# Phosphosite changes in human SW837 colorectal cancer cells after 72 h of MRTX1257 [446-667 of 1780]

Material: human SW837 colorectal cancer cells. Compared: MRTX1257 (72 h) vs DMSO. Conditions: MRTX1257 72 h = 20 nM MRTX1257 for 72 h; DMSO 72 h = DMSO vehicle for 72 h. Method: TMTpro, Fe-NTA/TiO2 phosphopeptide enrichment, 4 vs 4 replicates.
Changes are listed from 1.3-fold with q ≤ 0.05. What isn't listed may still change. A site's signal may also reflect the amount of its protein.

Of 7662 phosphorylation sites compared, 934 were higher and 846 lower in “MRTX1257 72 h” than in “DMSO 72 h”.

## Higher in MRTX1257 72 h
gene name	residue	accession	description	factor
BUD13	T147	Q9BRD0	BUD13 homolog	2.4x
LEO1	S162	Q8WVC0	RNA polymerase-associated protein LEO1	2.4x
SAMHD1	T21	Q9Y3Z3	Deoxynucleoside triphosphate triphosphohydrolase SAMHD1	2.4x
SCAF11	S832	Q99590	Protein SCAF11	2.4x
TOR1AIP1	S157	Q5JTV8	Torsin-1A-interacting protein 1	2.4x
PPIG	S259	Q13427	Peptidyl-prolyl cis-trans isomerase G	2.4x
BCLAF1	T402	Q9NYF8	Bcl-2-associated transcription factor 1	2.4x
CHERP	S806	Q8IWX8	Calcium homeostasis endoplasmic reticulum protein	2.4x
PRP4K	S366	Q13523	Serine/threonine-protein kinase PRP4 homolog	2.3x
SRRM1	S583	Q8IYB3	Serine/arginine repetitive matrix protein 1	2.3x
HIRIP3	S291	Q9BW71	HIRA-interacting protein 3	2.3x
PPP1R7	S24	Q15435	Protein phosphatase 1 regulatory subunit 7	2.3x
AP3D1	S636	O14617	AP-3 complex subunit delta-1	2.3x
ZNF185	T158	O15231	Zinc finger protein 185	2.3x
LLGL2	S961	Q6P1M3	LLGL scribble cell polarity complex component 2	2.3x
SLC20A2	S259	Q08357	Sodium-dependent phosphate transporter 2	2.3x
SPAG9	S730	O60271	C-Jun-amino-terminal kinase-interacting protein 4	2.3x
PCYT1A	S329	P49585	Choline-phosphate cytidylyltransferase A	2.3x
BAZ1B	S705	Q9UIG0	Tyrosine-protein kinase BAZ1B	2.3x
NHSL3	S673	Q9P206	NHS-like protein 3	2.3x
SRRM2	S2044	Q9UQ35	Serine/arginine repetitive matrix protein 2	2.3x
DSC2	S868	Q02487	Desmocollin-2	2.3x
RAB11FIP1	S343	Q6WKZ4	Rab11 family-interacting protein 1	2.3x
ZC3H18	S74	Q86VM9	Zinc finger CCCH domain-containing protein 18	2.3x
MAP3K6	S912	O95382	Mitogen-activated protein kinase kinase kinase 6	2.3x
TMCC3	S46	Q9ULS5	Transmembrane and coiled-coil domain protein 3	2.3x
AHNAK	S5780	Q09666	Neuroblast differentiation-associated protein AHNAK	2.3x
MYO18A	S2043	Q92614	Unconventional myosin-XVIIIa	2.3x
NUCKS1	S144	Q9H1E3	Nuclear ubiquitous casein and cyclin-dependent kinase substrate 1	2.3x
FTSJ3	S336	Q8IY81	pre-rRNA 2'-O-ribose RNA methyltransferase FTSJ3	2.3x
PDCD4	S94	Q53EL6	Programmed cell death protein 4	2.3x
CDK13	S395	Q14004	Cyclin-dependent kinase 13	2.3x
ATRX	S849 and/or S850	P46100	Transcriptional regulator ATRX	2.3x
NDRG1	S332	Q92597	Protein NDRG1	2.3x
ACIN1	S657	Q9UKV3	Apoptotic chromatin condensation inducer in the nucleus	2.2x
SP100	S231	P23497	Nuclear autoantigen Sp-100	2.2x
PDCD4	S68	Q53EL6	Programmed cell death protein 4	2.2x
UNC93B1	S547	Q9H1C4	Protein unc-93 homolog B1	2.2x
WAPL	S461	Q7Z5K2	Wings apart-like protein homolog	2.2x
GRAMD1B	S274	Q3KR37	Protein Aster-B	2.2x
PHRF1	S1191	Q9P1Y6	PHD and RING finger domain-containing protein 1	2.2x
PRP4K	S437	Q13523	Serine/threonine-protein kinase PRP4 homolog	2.2x
SLC20A2	S261	Q08357	Sodium-dependent phosphate transporter 2	2.2x
MED1	T998	Q15648	Mediator of RNA polymerase II transcription subunit 1	2.2x
PPARGC1A	S579	Q9UBK2	Peroxisome proliferator-activated receptor gamma coactivator 1-alpha	2.2x
SRRM2	S297	Q9UQ35	Serine/arginine repetitive matrix protein 2	2.2x
BUD13	S188	Q9BRD0	BUD13 homolog	2.2x
CDHR5	S770	Q9HBB8	Cadherin-related family member 5	2.2x
PRP4K	S368	Q13523	Serine/threonine-protein kinase PRP4 homolog	2.2x
DNAJB2	S311	P25686	DnaJ homolog subfamily B member 2	2.2x
PPL	S14	O60437	Periplakin	2.2x
CTR9	S941	Q6PD62	RNA polymerase-associated protein CTR9 homolog	2.1x
SRRM2	S910	Q9UQ35	Serine/arginine repetitive matrix protein 2	2.1x
RRP8	S106	O43159	Ribosomal RNA-processing protein 8	2.1x
CDK12	S276	Q9NYV4	Cyclin-dependent kinase 12	2.1x
BUD13	T123	Q9BRD0	BUD13 homolog	2.1x
SRRM2	S783	Q9UQ35	Serine/arginine repetitive matrix protein 2	2.1x
GTF3C1	S1062	Q12789	General transcription factor 3C polypeptide 1	2.1x
SAP30BP	S22	Q9UHR5	SAP30-binding protein	2.1x
BAZ1B	S708	Q9UIG0	Tyrosine-protein kinase BAZ1B	2.1x
NCOR2	T553	Q9Y618	Nuclear receptor corepressor 2	2.1x
IWS1	S440	Q96ST2	Protein IWS1 homolog	2.1x
NUCKS1	S54	Q9H1E3	Nuclear ubiquitous casein and cyclin-dependent kinase substrate 1	2.1x
DSP	S2821	P15924	Desmoplakin	2.1x
CDK12	S274	Q9NYV4	Cyclin-dependent kinase 12	2.1x
PRR12	T1561	Q9ULL5	Proline-rich protein 12	2.1x
RANBP3	S108	Q9H6Z4	Ran-binding protein 3	2.1x
GTF3C1	T1064	Q12789	General transcription factor 3C polypeptide 1	2.1x
NIPBL	S1096	Q6KC79	Nipped-B-like protein	2.1x
PRRC2A	S1089	P48634	Protein PRRC2A	2.1x
HNRNPUL2	S188	Q1KMD3	Heterogeneous nuclear ribonucleoprotein U-like protein 2	2.1x
MSH6	S261	P52701	DNA mismatch repair protein Msh6	2.1x
CHRNE	S367	Q04844	Acetylcholine receptor subunit epsilon	2.1x
ABCC1	S918	P33527	Multidrug resistance-associated protein 1	2.1x
TRIM24	S1028	O15164	Transcription intermediary factor 1-alpha	2.1x
CTDP1	S872	Q9Y5B0	RNA polymerase II subunit A C-terminal domain phosphatase	2.1x
DSG3	S771	P32926	Desmoglein-3	2.1x
ZC3HC1	S410	Q86WB0	Zinc finger C3HC-type protein 1	2.1x
RBM15	S259	Q96T37	RNA-binding protein 15	2.1x
BCLAF1	S125	Q9NYF8	Bcl-2-associated transcription factor 1	2.1x
HMGA2	S105	P52926	High mobility group protein HMGI-C	2.1x
SRRM1	S380	Q8IYB3	Serine/arginine repetitive matrix protein 1	2.1x
NDRG1	S330	Q92597	Protein NDRG1	2.1x
PLEKHG3	S647	A1L390	Pleckstrin homology domain-containing family G member 3	2.1x
RBM15	S674	Q96T37	RNA-binding protein 15	2.1x
DSP	S2825	P15924	Desmoplakin	2.1x
MPHOSPH10	S167	O00566	U3 small nucleolar ribonucleoprotein protein MPP10	2.1x
ZC3H4	S808	Q9UPT8	Zinc finger CCCH domain-containing protein 4	2.1x
MYO18A	S2002	Q92614	Unconventional myosin-XVIIIa	2x
AHNAK	S5752	Q09666	Neuroblast differentiation-associated protein AHNAK	2x
ZMYND8	S478	Q9ULU4	MYND-type zinc finger-containing chromatin reader ZMYND8	2x
PPP1R14D	S141	Q9NXH3	Protein phosphatase 1 regulatory subunit 14D	2x
PHIP	S1283	Q8WWQ0	PH-interacting protein	2x
DNM1	S778	Q05193	Dynamin-1	2x
CARHSP1	S30	Q9Y2V2	Calcium-regulated heat-stable protein 1	2x
SRRM2	S1674	Q9UQ35	Serine/arginine repetitive matrix protein 2	2x
BCLAF3	S17	A2AJT9	BCLAF1 and THRAP3 family member 3	2x
CT83	S107	Q5H943	Kita-kyushu lung cancer antigen 1	2x
RSRC1	S52	Q96IZ7	Serine/Arginine-related protein 53	2x
AHNAK2	S3408	Q8IVF2	Protein AHNAK2	2x
SRRM1	S389	Q8IYB3	Serine/arginine repetitive matrix protein 1	2x
SRSF8	S273	Q9BRL6	Serine/arginine-rich splicing factor 8	2x
ARHGEF37	S15	A1IGU5	Rho guanine nucleotide exchange factor 37	2x
CDK18	S134	Q07002	Cyclin-dependent kinase 18	2x
MED12	S698	Q93074	Mediator of RNA polymerase II transcription subunit 12	2x
SRRM2	T1453	Q9UQ35	Serine/arginine repetitive matrix protein 2	2x
HTT	S640	P42858	Huntingtin	2x
SSRP1	S667	Q08945	FACT complex subunit SSRP1	2x
INF2	T1199	Q27J81	Inverted formin-2	2x
CCDC6	S240	Q16204	Coiled-coil domain-containing protein 6	2x
REEP3	T201	Q6NUK4	Receptor expression-enhancing protein 3	2x

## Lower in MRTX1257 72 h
gene name	residue	accession	description	factor
PDIA6	S428	Q15084	Protein disulfide-isomerase A6	1.8x
PPAN	S359	Q9NQ55	Suppressor of SWI4 1 homolog	1.8x
TXLNA	S18	P40222	Alpha-taxilin	1.8x
GAPVD1	S1019	Q14C86	GTPase-activating protein and VPS9 domain-containing protein 1	1.8x
TNS4	S350	Q8IZW8	Tensin-4	1.8x
MAP3K2	Y240	Q9Y2U5	Mitogen-activated protein kinase kinase kinase 2	1.8x
WDR75	S796	Q8IWA0	WD repeat-containing protein 75	1.8x
TNC	S72	P24821	Tenascin	1.8x
WDR75	T798	Q8IWA0	WD repeat-containing protein 75	1.8x
CLDN11	S198	O75508	Claudin-11	1.8x
PTPN1	S295	P18031	Tyrosine-protein phosphatase non-receptor type 1	1.8x
HMGA1	T53	P17096	High mobility group protein HMG-I/HMG-Y	1.8x
OXSR1	S339	O95747	Serine/threonine-protein kinase OSR1	1.8x
TTC4	S51	O95801	Tetratricopeptide repeat protein 4	1.8x
MKI67	S2708	P46013	Proliferation marker protein Ki-67	1.8x
TBC1D4	S588	O60343	TBC1 domain family member 4	1.8x
MYBBP1A	S1163	Q9BQG0	Myb-binding protein 1A	1.8x
EIF4B	S93	P23588	Eukaryotic translation initiation factor 4B	1.8x
TBC1D9B	S995	Q66K14	TBC1 domain family member 9B	1.8x
FTSJ3	Y587	Q8IY81	pre-rRNA 2'-O-ribose RNA methyltransferase FTSJ3	1.8x
SLC4A7	S84	Q9Y6M7	Sodium bicarbonate cotransporter 3	1.8x
TOP2A	S1393	P11388	DNA topoisomerase 2-alpha	1.8x
SMARCA4	S1382	P51532	SWI/SNF-related matrix-associated actin-dependent regulator of chromatin subfamily A member 4	1.8x
PPFIBP1	S524	Q86W92	Liprin-beta-1	1.8x
PPP4R3A	S698	Q6IN85	Serine/threonine-protein phosphatase 4 regulatory subunit 3A	1.8x
CDC25C	T48	P30307	M-phase inducer phosphatase 3	1.8x
EIF2B4	S130	Q9UI10	Translation initiation factor eIF2B subunit delta	1.7x
NFATC2IP	S366	Q8NCF5	NFATC2-interacting protein	1.7x
ASPM	S367	Q8IZT6	Abnormal spindle-like microcephaly-associated protein	1.7x
MARCKSL1	S22	P49006	MARCKS-related protein	1.7x
NUP153	S257	P49790	Nuclear pore complex protein Nup153	1.7x
KIF23	T450	Q02241	Kinesin-like protein KIF23	1.7x
GTF2F2	S248	P13984	General transcription factor IIF subunit 2	1.7x
TACC3	S25	Q9Y6A5	Transforming acidic coiled-coil-containing protein 3	1.7x
PXN	Y118	P49023	Paxillin	1.7x
FLNB	S1505	O75369	Filamin-B	1.7x
SIN3A	S832	Q96ST3	Paired amphipathic helix protein Sin3a	1.7x
DDX5	S498	P17844	Probable ATP-dependent RNA helicase DDX5	1.7x
LARP1	S554	Q6PKG0	La-related protein 1	1.7x
NOLC1	S508	Q14978	Nucleolar and coiled-body phosphoprotein 1	1.7x
GTSE1	S262	Q9NYZ3	G2 and S phase-expressed protein 1	1.7x
MKI67	T2325	P46013	Proliferation marker protein Ki-67	1.7x
SH3KBP1	T254	Q96B97	SH3 domain-containing kinase-binding protein 1	1.7x
BNIP2	S114	Q12982	BCL2/adenovirus E1B 19 kDa protein-interacting protein 2	1.7x
OTUD5	S64	Q96G74	OTU domain-containing protein 5	1.7x
TCOF1	T249	Q13428	Treacle protein	1.7x
OXR1	S201	Q8N573	Oxidation resistance protein 1	1.7x
NIFK	T223	Q9BYG3	MKI67 FHA domain-interacting nucleolar phosphoprotein	1.7x
RPL31	S98	P62899	Large ribosomal subunit protein eL31	1.7x
TACC3	S177	Q9Y6A5	Transforming acidic coiled-coil-containing protein 3	1.7x
SRRT	S21	Q9BXP5	Serrate RNA effector molecule homolog	1.7x
DPF2	S142	Q92785	Zinc finger protein ubi-d4	1.7x
SAFB	S604	Q15424	Scaffold attachment factor B1	1.7x
ZC3H13	S1292	Q5T200	Zinc finger CCCH domain-containing protein 13	1.7x
MKI67	S308	P46013	Proliferation marker protein Ki-67	1.7x
USP8	S434	P40818	Ubiquitin carboxyl-terminal hydrolase 8	1.7x
MELK	S356	Q14680	Maternal embryonic leucine zipper kinase	1.7x
ANLN	T364	Q9NQW6	Anillin	1.7x
NAF1	S315	Q96HR8	H/ACA ribonucleoprotein complex non-core subunit NAF1	1.7x
ADAM17	S791	P78536	Disintegrin and metalloproteinase domain-containing protein 17	1.7x
RNF113A	S253	O15541	E3 ubiquitin-protein ligase RNF113A	1.7x
TCOF1	S156	Q13428	Treacle protein	1.7x
FOSL1	S101	P15407	Fos-related antigen 1	1.7x
YWHAQ	S232	P27348	14-3-3 protein theta	1.7x
CCM2	S384	Q9BSQ5	Cerebral cavernous malformations 2 protein	1.7x
ACLY	S455	P53396	ATP-citrate synthase	1.7x
IRS1	S1101	P35568	Insulin receptor substrate 1	1.7x
MKI67	T1797	P46013	Proliferation marker protein Ki-67	1.7x
SLC16A1	S498	P53985	Monocarboxylate transporter 1	1.7x
MCM3	T713	P25205	DNA replication licensing factor MCM3	1.7x
HNRNPU	S271	Q00839	Heterogeneous nuclear ribonucleoprotein U	1.7x
KDM3B	S289	Q7LBC6	Lysine-specific demethylase 3B	1.7x
GBF1	S1319	Q92538	Golgi-specific brefeldin A-resistance guanine nucleotide exchange factor 1	1.7x
AKAP8L	S283	Q9ULX6	A-kinase anchor protein 8-like	1.7x
CENPC	S538	Q03188	Centromere protein C	1.7x
EEF1D	S133	P29692	Elongation factor 1-delta	1.7x
ANKS1A	S661	Q92625	Ankyrin repeat and SAM domain-containing protein 1A	1.7x
MKI67	T2085	P46013	Proliferation marker protein Ki-67	1.7x
HNRNPH3	S216	P31942	Heterogeneous nuclear ribonucleoprotein H3	1.7x
SYTL2	S535	Q9HCH5	Synaptotagmin-like protein 2	1.7x
CDC25C	S168	P30307	M-phase inducer phosphatase 3	1.7x
KIF11	T926	P52732	Kinesin-like protein KIF11	1.7x
MTBP	S639	Q96DY7	Mdm2-binding protein	1.7x
MPHOSPH8	S85	Q99549	M-phase phosphoprotein 8	1.7x
PKM	S37	P14618	Pyruvate kinase PKM	1.7x
SERBP1	S234	Q8NC51	SERPINE1 mRNA-binding protein 1	1.7x
EIF5B	S214	O60841	Eukaryotic translation initiation factor 5B	1.7x
GEMIN5	S778	Q8TEQ6	Gem-associated protein 5	1.7x
PLEC	S1435	Q15149	Plectin	1.7x
RAB1A	S194	P62820	Ras-related protein Rab-1A	1.7x
CLN6	S31	Q9NWW5	Ceroid-lipofuscinosis neuronal protein 6	1.7x
NAP1L4	S5	Q99733	Nucleosome assembly protein 1-like 4	1.7x
DDX3Y	S592	O15523	ATP-dependent RNA helicase DDX3Y	1.7x
DDX3X	S594	O00571	ATP-dependent RNA helicase DDX3X	1.7x
SFSWAP	S283	Q12872	Splicing factor, suppressor of white-apricot homolog	1.7x
SDAD1	S585	Q9NVU7	Protein SDA1 homolog	1.7x
HSP90AA1	S263	P07900	Heat shock protein HSP 90-alpha	1.7x
HNRNPA2B1	S231	P22626	Heterogeneous nuclear ribonucleoproteins A2/B1	1.7x
ERCC6L	S820	Q2NKX8	DNA excision repair protein ERCC-6-like	1.7x
MKI67	T1719	P46013	Proliferation marker protein Ki-67	1.7x
ZNF800	S462	Q2TB10	Zinc finger protein 800	1.7x
KIF1B	S1057	O60333	Kinesin-like protein KIF1B	1.7x
WDR62	S1228	O43379	WD repeat-containing protein 62	1.7x
RBM15B	S552	Q8NDT2	Putative RNA-binding protein 15B	1.7x
MAP7D1	S460	Q3KQU3	MAP7 domain-containing protein 1	1.7x
PITPNC1	S299	Q9UKF7	Cytoplasmic phosphatidylinositol transfer protein 1	1.7x
CCDC93	S305	Q567U6	Coiled-coil domain-containing protein 93	1.7x
MKI67	S1131	P46013	Proliferation marker protein Ki-67	1.7x
HECTD1	S357	Q9ULT8	E3 ubiquitin-protein ligase HECTD1	1.7x
PWWP2A	S81	Q96N64	PWWP domain-containing protein 2A	1.7x
DBR1	S514	Q9UK59	Lariat debranching enzyme	1.6x